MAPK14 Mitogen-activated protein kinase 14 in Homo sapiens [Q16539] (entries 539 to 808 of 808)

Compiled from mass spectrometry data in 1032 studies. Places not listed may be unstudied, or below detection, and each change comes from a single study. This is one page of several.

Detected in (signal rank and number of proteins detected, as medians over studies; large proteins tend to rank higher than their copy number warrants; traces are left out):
- U251 cells; #3200 of 6600 (2 studies, 2400 to 4000)
- neuroepithelial stem cells; #2200 of 3200 (1 study)
- H4 neuroglioma cells; #2300 of 3500 (1 study)
- HFFF-TERT fibroblasts (Homo sapiens with Human betaherpesvirus 5); #3300 of 7000 (2 studies, 2400 to 4100)
- A673 cells; #3000 of 5900 (2 studies, 2600 to 3400)
- SaOS-2 cells; #3300 of 7000 (1 study)
- skeletal muscle myotubes; #2300 of 3600 (1 study)
- ovarian carcinoma; #2600 of 4400 (1 study)
- gastric cancer cell lines; #3400 of 7500 (1 study)
- IGROV1 cells; #2900 of 5200 (1 study)
- colon cancer cells; #3100 of 6100 (1 study)
- A431/CCKBR cells; #2400 of 3500 (1 study)
- HFFF-TERT fibroblasts (Homo sapiens with human cytomegalovirus); #3000 of 5800 (1 study)
- colon mucosa; #2600 of 4200 (3 studies, 2000 to 2800)
- pancreatic cancer cells; #3300 of 7000 (2 studies, 3100 to 3600)
- BxPC-3 cells; #2300 of 3400 (2 studies, 2300 to 2400)
- JJN-3 cells; #3700 of 8400 (1 study)
- medulloblastoma tumor; #3700 of 8300 (1 study)
- breast; #3300 of 6600 (2 studies, 3100 to 3400)
- A-498 cells; #3500 of 7400 (1 study)
- BeWo b30 cells; #2600 of 4000 (1 study)
- aortic valve; #2500 of 3800 (1 study)
- glioblastoma cells; #3400 of 7200 (3 studies, 2600 to 3700)
- Tig120 fibroblasts; #2400 of 3500 (1 study)
- neuroblastoma cells; #2500 of 3800 (1 study)
- HLE-B3 cells; #2800 of 4600 (1 study)
- C3A cells; #2400 of 3400 (1 study)
- occipital artery; #2600 of 4200 (1 study)
- exocrine pancreas parenchyma; #3100 of 5900 (1 study)
- DKFZ-BT66 cells; #3100 of 5700 (1 study)
- HMC3 cells; #3700 of 8100 (2 studies, 2200 to 5100)
- T-REx-293 cells; #3500 of 7100 (2 studies, 2200 to 4700)
- iPSC-derived astrocytes; #3400 of 6800 (4 studies, 3200 to 4100)
- stem cell-derived islets; #2800 of 4700 (1 study)
- iPSC-derived neural cells; #3800 of 8300 (1 study)
- HMy2.C1R cells; #3700 of 7700 (1 study)
- nasal epithelium ALI culture; #2700 of 4300 (1 study)
- liver spheroids; #3200 of 5900 (1 study)
- transplanted colon organoids; #2900 of 4700 (1 study)
- cortical organoids; #2900 of 4900 (4 studies, 1800 to 3400)
- differentiated neural progenitor cells; #3200 of 5900 (1 study)
- prostate cancer organoids; #3500 of 7100 (1 study)
- NCI-H2030 cells; #3200 of 5600 (2 studies, 2900 to 3400)
- nasal epithelium ALI culture (Homo sapiens with Severe acute respiratory syndrome coronavirus 2); #2800 of 4300 (1 study)
- kidney tubules; #3000 of 5000 (1 study)
- retinal pigment epithelium; #3600 of 7100 (1 study)
- TT cells; #3800 of 8100 (1 study)
- PSN1 cells; #4000 of 8900 (1 study)
- A549 cells (Homo sapiens with Simian adenovirus Y25 with Severe acute respiratory syndrome coronavirus 2); #3400 of 6400 (1 study)
- midbrain organoids; #3400 of 6300 (1 study)
- double-positive cells; #3300 of 5800 (1 study)
- luminal progenitor cells; #3300 of 5800 (1 study)
- kidney organoids; #2800 of 4200 (1 study)
- SK-MEL-239 cells; #3000 of 4700 (1 study)
- A549 cells (Homo sapiens with Influenza B virus); #3200 of 5300 (1 study)
- MD55A3 cells; #3800 of 7700 (1 study)
- induced neurons; #3800 of 7600 (3 studies, 2600 to 4500)
- A549-ACE2 cells (Homo sapiens with Severe acute respiratory syndrome coronavirus 2); #3300 of 5700 (3 studies, 2600 to 3600)
- MRC-5 cells (Homo sapiens with Simian adenovirus Y25 with Severe acute respiratory syndrome coronavirus 2); #3300 of 5900 (1 study)
- A549-ACE2 cells; #3300 of 5700 (3 studies, 2600 to 3600)
- iPSC-derived dopaminergic neurons; #4100 of 8800 (1 study)
- coronary artery endothelial cells; #3000 of 4800 (2 studies, 2800 to 3300)
- Burkitt lymphoma tumor; #3100 of 4900 (1 study)
- SU.86.86 cells; #3900 of 7900 (1 study)
- iPSC-derived astrocytes (Homo sapiens with JC polyomavirus); #3800 of 7600 (1 study)
- SH-SY5Y cells; #3900 of 7500 (11 studies, middle half 2900 to 4100)
- HEK293A cells; #2900 of 4400 (1 study)
- astrocytes (Homo sapiens with Severe acute respiratory syndrome coronavirus 2); #3300 of 5600 (1 study)
- brain; #3200 of 5100 (3 studies, 1700 to 4300)
- SK-MEL-2 cells; #3600 of 6600 (1 study)
- RC-K8 cells; #4000 of 7800 (1 study)
- primary hepatocytes; #3300 of 5400 (2 studies, 3300 to 3400)
- cholangiocytes; #3900 of 7500 (1 study)
- K029A cells; #3700 of 6600 (1 study)
- Flp-In T-REx 293 cells; #4200 of 8300 (1 study)
- intestinal organoid monolayers (Homo sapiens with microbial community); #3700 of 6300 (1 study)
- HK-2 cells (Homo sapiens with Severe acute respiratory syndrome coronavirus 2); #3000 of 4300 (1 study)
- astrocytes (Homo sapiens with Human immunodeficiency virus 1 with Severe acute respiratory syndrome coronavirus 2); #3400 of 5600 (1 study)
- testis; #3500 of 5700 (1 study)
- A375R cells; #3500 of 5600 (1 study)
- NCI-H23 cells; #3600 of 6100 (2 studies, 1800 to 5400)
- telencephalic organoids; #3600 of 5900 (1 study)
- A549-ACE2 cells (Homo sapiens with Severe acute respiratory syndrome-related coronavirus); #3600 of 5700 (1 study)
- iPSC-derived midbrain dopaminergic neurons; #3900 of 6800 (2 studies, 3800 to 4000)
- COR-L24 cells; #4400 of 8500 (1 study)
- blastocyst; #3600 of 5800 (1 study)
- NIH:OVCAR-3 cells; #3400 of 4900 (1 study)
- CaOV3 cells; #3400 of 5000 (1 study)
- iPSC-derived neurons; #4400 of 8100 (3 studies, 1700 to 5100)
- LGG275 astrocytoma cells; #3500 of 5300 (1 study)
- neurons; #3700 of 5800 (1 study)
- AMO-1 cells; #3600 of 5300 (1 study)
- SW1990 cells; #4200 of 7000 (1 study)
- KYSE-270 cells; #4700 of 8300 (1 study)
- thoracic aorta; #4300 of 6800 (1 study)
- A549 cells (Homo sapiens with Human adenovirus C serotype 5); #3900 of 5600 (1 study)
- MAST109 cells; #5000 of 8700 (1 study)
- pancreatic neuroendocrine neoplasm; #4600 of 7000 (1 study)
- fibroblasts (Homo sapiens with Human betaherpesvirus 5); #4600 of 6900 (1 study)
- valve interstitial cells; #5100 of 7600 (1 study)
- KCNR cells; #5500 of 8700 (1 study)
- SEM cells; #5400 of 8100 (1 study)
- Mast97 cells; #6000 of 8700 (1 study)

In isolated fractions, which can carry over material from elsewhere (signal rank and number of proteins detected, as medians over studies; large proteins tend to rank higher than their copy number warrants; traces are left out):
- IMR-90 cells, soluble fraction; #680 of 7100 (1 study)
- Huh7 cells, polysomes; #310 of 1100 (1 study)
- neutrophils, cytosol; #370 of 1500 (1 study)
- MOLM-13 cells, mitochondria; #500 of 2100 (1 study)
- MDA-MB-231 cells, cytosol; #720 of 4200 (1 study)
- HEK293F cells, cytoplasm; #980 of 5700 (1 study)
- MDA-MB-231 cells, culture medium; #720 of 2700 (1 study)
- LS1034 cells, culture medium; #1200 of 5700 (1 study)
- BLaER1 cells, chromatin; #1300 of 4800 (1 study)
- HEK293F cells, nucleus; #1500 of 5100 (1 study)
- fibroblasts, cytosol; #1700 of 6100 (1 study)
- engineered vascular tissue, soluble extract; #2000 of 8100 (1 study)
- fibroblasts, cytosol (Homo sapiens with Murine respirovirus); #1700 of 5900 (1 study)
- engineered vascular tissue, ECM-enriched extract (guanidine); #2000 of 7800 (1 study)

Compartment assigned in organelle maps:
- cytosol; U2OS cells, Flp-In 293 cells, HEK293 cells, SGBS adipocytes, SGBS preadipocytes, iPSC-CMs, CFBE41o- cells, A549 cells

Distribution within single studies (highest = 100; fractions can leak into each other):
- haematopoietic and lymphoid cancer cell lines 100, pleura cancer cell lines 77, kidney cancer cell lines 74, breast cancer cell lines 65, down to upper aerodigestive tract cancer cell lines 32
- MDA-MB-231 cells 100, HCC2157 cells 91, HCC1937 cells 72, MDA-MB-453 cells 69, down to BT-549 cells 58
- foreskin fibroblasts 100, embryoid bodies 68, induced pluripotent stem cells 52
- SIG-M5 cells 100, PL-21 cells 82, OCI-AML5 cells 80, OCI-AML2 cells 78, down to RS4;11 cells 24
- PEER cells 100, BE-13 cells 87, CCRF-HSB-2 cells 82, COG-LL-394h cells 82, down to COG-LL-319h cells 40
- Jurkat cells 100, CAL-33 cells 56, HEK293T cells 56, SK-N-AS cells 48
- stromal vascular fraction 100, white adipose tissue 49, adipocytes 43
- Hep3B cells 100, SNU-387 cells 96, HepG2 cells 77, HuH-1 cells 74, down to SNU-182 cells 34
- Jurkat cells 100, NCI-H1975 cells 75, SK-MEL-147 cells 67, LPS141 cells 67, down to SK-MEL-2 cells 46
- AsPC-1 cells 100, Panc 10.05 cells 99, HPAC cells 75, PANC-1 cells 70, down to SW1990 cells 34
- Hep3B cells 100, SNU-387 cells 95, HepG2 cells 77, HuH-1 cells 74, down to SNU-182 cells 34
- SK-OV-3 cells 100, KURAMOCHI cells 89, ES-2 cells 87, JHOC-5 cells 85, down to NIH:OVCAR-3 cells 39
- fractions of neural stem cells: cytosol 100, whole 81, nucleus 21
- MDA-MB-231 cells 100, MCF10A cells 37, BT-549 cells 36
- fractions of HEK293T cells: whole 100, microsomes 67, REEP5-positive ER membrane vesicles 45

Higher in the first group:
- triple-negative breast tumor vs matched adjacent non-tumor tissue, in surgically resected breast tissue from patients with triple-negative breast cancer: 1.7× (n=9)
- SARS-CoV-2 infection (24 h) vs mock, in human Calu-3 cells: 1.9× (n=3)
- TWS119 (7 µmol/L) vs DMSO, in chronically stimulated human primary CD8+ T cells expanded in culture: 1.7× (n=3)
- heat shock vs control, in crude chromatin fraction of human HEK293 cells: 4.3× (n=3)
- heat shock followed by recovery vs control, in crude chromatin fraction of human HEK293 cells: 3.8× (n=3)
- MG132 vs DMSO in complete medium, in human HEK293T cells: 1.7× (n=4)
- MG132 vs DMSO in cysteine-free medium, in human HEK293T cells: 1.7× (n=4)
- replicative senescent vs proliferative, in NP-40-insoluble fraction of human IMR90 lung fibroblasts: 1.8× (n=4)
- day 1 vs day 0 of neuronal differentiation, in H9 human embryonic stem cells differentiating into induced neurons by NGN2 induction: 1.5× (n=2)
- day 2 vs day 0 of neuronal differentiation, in H9 human embryonic stem cells differentiating into induced neurons by NGN2 induction: 1.5× (n=2)
- day 60 vs day 5 of maturation, wild type, in human iPSC-derived cardiomyocytes: 2.6× (n=3)
- day 60 vs day 5 of maturation, cTnC D65A mutant, in human iPSC-derived cardiomyocytes: 2.9× (n=3)
- day 1 vs day 0 of doxycycline-induced NGN3 differentiation, in human NGN3-inducible iPSC-derived neurons (NGN3m line) differentiated in culture: 1.5× (n=3)
- day 3 vs day 0 of doxycycline-induced NGN3 differentiation, in human NGN3-inducible iPSC-derived neurons (NGN3m line) differentiated in culture: 1.5× (n=3)
- hepatocellular carcinoma tumor vs adjacent non-tumor tissue, in liver tissue from patients with hepatocellular carcinoma: 1.9× (n=124)
- MDA-MB-231 triple-negative breast cancer cells vs non-tumorigenic MCF-10A cells, in human MDA-MB-231 breast cancer cells vs human MCF-10A breast epithelial cells: 2.7× (n=9)
- CPYPP (10 µM, 24 h) vs untreated, in human MDA-MB-435 cells: 1.7× (n=2)
- retinoic acid (7 days) vs vehicle, in human SH-SY5Y neuroblastoma cells: 3.4× (n=3)
- 7 days after wounding vs 1 day after wounding, in full-thickness skin biopsies from leg wounds of healthy older adults: 1.3× (n=14)
- periprosthetic joint infection vs non-infectious arthroplasty failure, in sonicate fluid from arthroplasty components removed at revision surgery from people: 4× (n=24)
- 4 days vs 0 min of differentiation, in human pluripotent stem cells differentiating into cerebral organoids: 1.3× (n=4)
- 8 days vs 0 min of differentiation, in human pluripotent stem cells differentiating into cerebral organoids: 1.3× (n=4)

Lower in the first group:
- CR-1-31-B (10 nM, 36 h) vs DMSO, in human A375 melanoma cells: 1.7× (n=4)
- CR-1-31-B (10 nM, 36 h) vs DMSO, in BRAF-inhibitor-resistant human A375R melanoma cells selected with PLX4032: 1.6× (n=4)
- PR8 virus with NS1 F103/M106 infection vs mock, in human A549 cells: 1.6× (n=6)
- term vs second trimester gestation, in extracellular vesicles isolated from human amniotic fluid: 1.7× (n=6)
- EBV infection (2 days) vs uninfected, in primary B cells isolated from human peripheral blood and cultured: 1.7× (n=3)
- EBV infection (4 days) vs uninfected, in primary B cells isolated from human peripheral blood and cultured: 1.5× (n=3)
- cortical organoids (IDMA medium) vs undifferentiated iPSCs, in 10-week cortical organoids differentiated from human induced pluripotent stem cells vs human induced pluripotent stem cells (UCLiOO017-A-1 line): 3.4× (n=3)
- cortical organoids (BrainPhys medium) vs undifferentiated iPSCs, in 10-week cortical organoids differentiated from human induced pluripotent stem cells vs human induced pluripotent stem cells (UCLiOO017-A-1 line): 4.2× (n=3)
- 14 days of differentiation (PBS) vs undifferentiated, in human neural stem cells differentiated in culture for 14 days vs human neural stem cells in culture: 1.6× (n=3)
- 120 days of differentiation vs undifferentiated stem cells, in human neocortex-derived neuroepithelial stem cell cultures: 2.3× (n=2)
- BI03058451 (1 µM, 24 h) vs DMSO, in human HEK293 cells: 2.4× (n=3)
- cycloheximide (100 µg/ml, 24 h) vs DMSO, in human HEK293 cells: 1.5× (n=3)
- CC-885 (1 µM, 24 h) vs DMSO, in human HEK293 cells: 2.4× (n=3)
- HCMV infection (72 h) vs mock, in wild-type cells, in human HFF-1 foreskin fibroblasts: 1.7× (n=4)
- venetoclax-azacitidine resistant subline vs parental, in human HL-60 acute myeloid leukemia cells: 1.8× (n=4)
- day 7 vs day 0 of differentiation, in human imBMEP-A immortalized bone marrow erythroid progenitor cells: 4.4× (n=8)
- ATG12 knockout vs wild type, in day-12 induced neurons derived from human H9 embryonic stem cells: 1.5× (n=3)
- 9 days of differentiation vs undifferentiated iPSCs, in human iPSC-derived NGN2-induced glial-free excitatory neurons (igNeurons) differentiated from iPSCs: 4.8× (n=3)
- day 40 neurons vs undifferentiated iPSCs, in human iPSC-derived NGN2-induced glial-free excitatory neurons (igNeurons) differentiated from iPSCs: 7.9× (n=3)
- iPSC 201B7 vs parental dermal fibroblasts, in human induced pluripotent stem cells 201B7 vs human dermal fibroblasts HDF1388 in culture: 1.6× (n=3)
- day 7 of neuronal differentiation vs undifferentiated iPSCs, in human KOLF2.1J iPSCs differentiated into neurons in culture: 1.5× (n=5)
- day 10 of neuronal differentiation vs undifferentiated iPSCs, in human KOLF2.1J iPSCs differentiated into neurons in culture: 2.6× (n=5)
- day 14 of neuronal differentiation vs undifferentiated iPSCs, in human KOLF2.1J iPSCs differentiated into neurons in culture: 4× (n=5)
- day 21 of neuronal differentiation vs undifferentiated iPSCs, in human KOLF2.1J iPSCs differentiated into neurons in culture: 4.3× (n=5)
- day 28 of neuronal differentiation vs undifferentiated iPSCs, in human KOLF2.1J iPSCs differentiated into neurons in culture: 6.3× (n=5)
- day 7 of differentiation vs day 0 iPSCs, in human Ff-I01 iPSCs differentiated into hepatocyte-like cells in 2D culture: 1.4× (n=3)
- day 13 of differentiation vs day 0 iPSCs, in human Ff-I01 iPSCs differentiated into hepatocyte-like cells in 2D culture: 1.3× (n=3)
- day 17 of differentiation vs day 0 iPSCs, in human Ff-I01 iPSCs differentiated into hepatocyte-like cells in 2D culture: 2.4× (n=2)
- chronic BRAF-inhibitor resistant vs parental, both DMSO-treated, in human K029A melanoma cells: 1.8× (n=3)
- heat shock (2 h recovery) vs mock shock, in NP-40-soluble proteins of human K562 cells: 1.3× (n=3)
- day 15 of differentiation vs day 0, wild type, in human LUHMES cells differentiated towards neurons in culture: 2.1× (n=3)
- M1 macrophages vs monocytes, in monocyte-derived myeloid cells from healthy human blood donors vs monocytes from healthy human blood donors: 3× (n=3)
- M2 macrophages vs monocytes, in monocyte-derived myeloid cells from healthy human blood donors vs monocytes from healthy human blood donors: 2.6× (n=3)
- 500 nM brequinar (7 days) vs DMSO, in human PaTu-8902 pancreatic cancer cells: 1.5× (n=3)
- compound T (48 h) vs DMSO, in human PC3 cells: 1.7× (n=3)
- differentiated vs undifferentiated, wild type, in human SH-SY5Y neuroblastoma cells: 1.5× (n=3)
- retinoic acid then retinoic acid plus TPA in 10% FBS for 6 days vs undifferentiated, in human SH-SY5Y neuroblastoma cells: 2× (n=3)
- 500 nM decitabine vs untreated, in human SKOV3-IP1 ovarian cancer cells: 2.5× (n=3)
- PMA-differentiated M0 macrophages vs undifferentiated THP-1 monocytes, in PMA-differentiated human THP-1 macrophages vs human THP-1 cells: 1.6× (n=3)

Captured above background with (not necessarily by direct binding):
- K57A-Rlig1 pull-down vs bead control, unstressed cells, in pull-downs with recombinant K57A-Rlig1 from lysates of human HEK293 Rlig1-knockout cells vs pull-downs with beads alone from lysates of human HEK293 Rlig1-knockout cells: 5.3× (n=3)
- AMP-Rlig1 pull-down vs bead control, menadione-treated cells, in pull-downs with recombinant AMP-Rlig1 from lysates of human HEK293 Rlig1-knockout cells vs pull-downs with beads alone from lysates of human HEK293 Rlig1-knockout cells: 12× (n=3)
- K57A-Rlig1 pull-down vs bead control, menadione-treated cells, in pull-downs with recombinant K57A-Rlig1 from lysates of human HEK293 Rlig1-knockout cells vs pull-downs with beads alone from lysates of human HEK293 Rlig1-knockout cells: 5.7× (n=3)
- XO44 probe pull-down vs no-probe control, in XO44 probe pull-downs from human HEK293T cells: quantified only in Probe only (n=2)
- FLAG-USP19 pull-down vs FLAG-MXRA8 pull-down, in anti-FLAG pull-downs from human HEK293T cells: 4.2× (n=4)
- probe XO44 (2 µM, 1 h) vs DMSO, in probe-labelled proteins enriched by NeutrAvidin pull-down from human Jurkat cells: 3.4× (n=3)
- XO44 probe vs no probe, in XO44 probe pull-downs from human MV4-11 cells: 4.7× (n=2)
- HA-FLAG-CCNF pull-down vs HA-FLAG-TBC1D7 pull-down, in anti-HA pull-downs from human SH-SY5Y cells stably expressing HA-FLAG-tagged proteins: quantified only in CCNF bait (n=3)

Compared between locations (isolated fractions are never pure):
- primary adipocytes vs stromal vascular fraction, in Homo sapiens: 2.3× lower (n=7)
- nucleus vs cytosol, resting cells, in Homo sapiens CD4+ T cells: 3.2× lower (n=3)
- membrane/organelle fraction vs cytosol, resting cells, in Homo sapiens CD4+ T cells: 4.3× lower (n=3)
- fibroblasts vs iPSCs, in Homo sapiens: 1.9× higher (n=3)
- foreskin fibroblasts vs H9 embryonic stem cells, in Homo sapiens: 1.3× higher (n=3)
- microsomes vs cell lysate, in human HEK293T cells expressing cleavable epitope-tagged REEP5: 1.5× lower (n=3)
- KURAMOCHI vs NIHOVCAR3 cells, in Homo sapiens: 2.2× higher (n=6)
- KURAMOCHI vs CAOV3 cells, in Homo sapiens: 2.2× higher (n=6)
- low-density vs normal-density neutrophils, both after surgery, in Homo sapiens: 2× lower (n=4)
- monocytes vs CD8+ T cells, in Homo sapiens: 3.1× higher (n=4)
- nucleus vs whole cell input, in human neural stem cells: 3.4× lower (n=4)
- nucleus vs cytosol, in human neural stem cells: 4.5× lower (n=4)
- hSYN1::dTomato+ neurons vs SOX2::EGFP+ progenitors at day 40, in Homo sapiens: 1.6× lower (n=3)
- hSYN1::dTomato+ neurons vs SOX2::EGFP+ progenitors at day 60, in Homo sapiens: 1.7× lower (n=3)
- hSYN1::dTomato+ neurons vs SOX2::EGFP+ progenitors at day 90, in Homo sapiens: 1.5× lower (n=3)
- hSYN1::dTomato+ neurons vs SOX2::EGFP+ progenitors at day 120, in Homo sapiens: 1.5× lower (n=3)
- PC3 vs 22RV1 cells, both vehicle controls in full medium, in Homo sapiens: 2.7× higher (n=2)
- RKO cells vs iPSCs, in Homo sapiens: 1.5× higher (n=3)
- skull vs pelvis, in Homo sapiens: 1.7× lower (n=15)
- skull vs vertebra, in Homo sapiens: 1.7× lower (n=15)
- fibroblast-like synoviocytes vs mesenchymal stromal cells, in Homo sapiens: 1.6× higher (n=5)
- whole adipose tissue vs stromal vascular fraction, in Homo sapiens: 1.9× lower (n=7)

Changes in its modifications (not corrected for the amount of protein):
- S2 phosphorylation (Q16539): Salmonella infection (2 h) vs uninfected, in human HCT116 cells: 1.6× higher (n=3)
- S2 phosphorylation (Q16539): monkeypox virus infection (24 h) vs mock, in human foreskin fibroblast HFF-1 cells: 10× higher (n=5)
- S2 phosphorylation (Q16539): ARS-1620 (24 h) vs DMSO, in human MIA PaCa-2 pancreatic cancer cells grown in 3D ultra-low adherence culture: 4.2× higher (n=3)
- S2 phosphorylation (Q16539): vvDD-IL2 vaccinia virus infection vs mock, in human PANC-1 pancreatic carcinoma cells: 2.3× higher (n=4)
- S2 phosphorylation (Q16539): ionizing irradiation vs untreated, urea lysis, in human U2OS osteosarcoma cells: 5.9× higher (n=3)
- S2 phosphorylation (Q16539): ionizing irradiation vs untreated, RNA-Bee lysis, in human U2OS osteosarcoma cells: 5.4× higher (n=3)
- T16 phosphorylation (Q16539): 10% serum (10 min) vs untreated, in human MIA PaCa-2 cells: 140× higher (n=4)
- T180 phosphorylation (Q16539): SARS-CoV-2 infection (24 h) vs mock, in human A549-ACE2 cells: 2× higher (n=3)
- T180 phosphorylation (Q16539): 10% serum (10 min) vs untreated, in human BT-474 cells: 3× higher (n=4)
- T180 phosphorylation (Q16539): 10% serum (10 min) vs untreated, in human cardiac myocytes (HCM) in culture: 4.1× higher (n=4)
- T180 phosphorylation (Q16539): 10% serum (10 min) vs untreated, in human HaCaT cells: 16× higher (n=4)
- T180 phosphorylation (Q16539): Salmonella infection (30 min) vs uninfected, in human HCT116 cells: 9.2× higher (n=3)
- T180 phosphorylation (Q16539): Salmonella infection (2 h) vs uninfected, in human HCT116 cells: 3.9× higher (n=3)
- T180 phosphorylation (Q16539): Salmonella infection for 2 h vs 30 min, in human HCT116 cells: 2.3× lower (n=3)
- T180 phosphorylation (Q16539): monkeypox virus infection (12 h) vs mock, in human foreskin fibroblast HFF-1 cells: 3.9× higher (n=5)
- T180 phosphorylation (Q16539): monkeypox virus infection (24 h) vs mock, in human foreskin fibroblast HFF-1 cells: 7× higher (n=5)
- T180 phosphorylation (Q16539): 10% serum (10 min) vs untreated, in human ML-1 cells: 5.4× higher (n=4)
- T180 phosphorylation (Q16539): DYRK1A(WT)-SFB overexpression vs parental, in human RPE-1 retinal pigment epithelial cells: 1.4× lower (n=4)
- T180 phosphorylation (Q16539): differentiated adipocytes (solvent) vs preadipocytes, in differentiated human SGBS adipocytes at day 12 vs human SGBS preadipocytes: 2.2× lower (n=4)
- Y182 phosphorylation (Q16539): SARS-CoV-2 infection (24 h) vs mock, in human A549-ACE2 cells: 2× higher (n=3)
- Y182 phosphotyrosine (Q16539): CRP-XL (10 µg/ml, 5 min) vs resting, in washed blood platelets from healthy adult volunteers: 3.5× higher (n=5)
- Y182 phosphorylation (Q16539): bFGF (50 ng/ml, 5 min) vs PBS, both with Prostetin pretreatment, in human D425 medulloblastoma cells: 1.3× higher (n=3)
- Y182 phosphorylation (Q16539): osimertinib-resistant AZR3 vs sensitive parental, both DMSO-treated, in human H1975 lung adenocarcinoma cells: 1.9× higher (n=3)
- Y182 phosphorylation (Q16539): 10% serum (10 min) vs untreated, in human HaCaT cells: 1.6× higher (n=4)
- Y182 phosphorylation (Q16539): Salmonella infection (30 min) vs uninfected, in human HCT116 cells: 9.2× higher (n=3)
- Y182 phosphorylation (Q16539): Salmonella infection (2 h) vs uninfected, in human HCT116 cells: 3.9× higher (n=3)
- Y182 phosphorylation (Q16539): Salmonella infection for 2 h vs 30 min, in human HCT116 cells: 2.3× lower (n=3)
- Y182 phosphorylation (Q16539): advanced heart failure vs non-failing control, in left ventricle myocardium of adult humans: 2.6× higher (n=8)
- Y182 phosphorylation (Q16539): monkeypox virus infection (12 h) vs mock, in human foreskin fibroblast HFF-1 cells: 3.8× higher (n=5)
- Y182 phosphorylation (Q16539): monkeypox virus infection (24 h) vs mock, in human foreskin fibroblast HFF-1 cells: 7× higher (n=5)
- Y182 phosphorylation (Q16539): imatinib vs untreated in K562, in human K562 chronic myeloid leukemia cells and their imatinib-resistant derivative ImR: 2.2× higher (n=4)
- Y182 phosphorylation (Q16539): tamoxifen-resistant (TAMR) vs parental, both serum-starved and unstimulated, in human MCF7 breast cancer cells: 6.3× higher (n=3)
- Y182 phosphorylation (Q16539): 10% serum (10 min) vs untreated, in human ML-1 cells: 2.8× higher (n=4)
- Y182 phosphorylation (Q16539): USP7 inhibitor (2 h) vs untreated, in human retinal pigment epithelial cells: 1.4× higher (n=3)
- Y182 phosphorylation (Q16539): DYRK1A(WT)-SFB overexpression vs parental, in human RPE-1 retinal pigment epithelial cells: 2× lower (n=4)
- Y182 phosphorylation (Q16539): kinase-dead DYRK1A(K188R)-SFB vs wild-type DYRK1A-SFB overexpression, in human RPE-1 retinal pigment epithelial cells: 1.8× higher (n=4)
- Y182 phosphorylation (Q16539): SCF (8 min) vs untreated, in human skin-derived mast cells cultured from skin: 2.6× higher (n=3)
- Y182 phosphorylation (Q16539): SCF (8 min) vs untreated, in human skin-derived mast cells cultured from foreskin tissue: 2.6× higher (n=3)
- Y182 phosphorylation (Q16539): lipid-tethered Siglec-9 glycopolypeptide vs vehicle, both with LPS for 5 min, in CMAS knockout THP-1 macrophages stimulated with LPS: 1.6× higher (n=3)
- Y182 phosphotyrosine (Q16539): BTK L528W vs wild-type BTK, both DMSO-treated, in human TMD8 lymphoma cells expressing BTK: 1.8× higher (n=2)
- Y182 phosphotyrosine (Q16539): pirtobrutinib vs DMSO in wild-type BTK cells, in human TMD8 lymphoma cells expressing BTK: 2.9× higher (n=2)
- Y182 phosphotyrosine (Q16539): pirtobrutinib vs DMSO in BTK L528W cells, in human TMD8 lymphoma cells expressing BTK: 1.9× higher (n=3)
- Y182 tyrosine phosphorylation (Q16539): 3-IB-PP1 (15 min) vs DMSO, in human TMD8 B-cell lymphoma cells expressing analog-sensitive CSK-T266G: 1.6× lower (n=2)
- Y182 tyrosine phosphorylation (Q16539): 3-IB-PP1 (120 min) vs DMSO, in human TMD8 B-cell lymphoma cells expressing analog-sensitive CSK-T266G: 1.5× lower (n=2)
- Y182 tyrosine phosphorylation (Q16539): CSK inhibitor (15 min) vs DMSO, in human TMD8 B-cell lymphoma cells: 1.6× lower (n=3)
- Y182 tyrosine phosphorylation (Q16539): CSK inhibitor (120 min) vs DMSO, in human TMD8 B-cell lymphoma cells: 1.8× lower (n=3)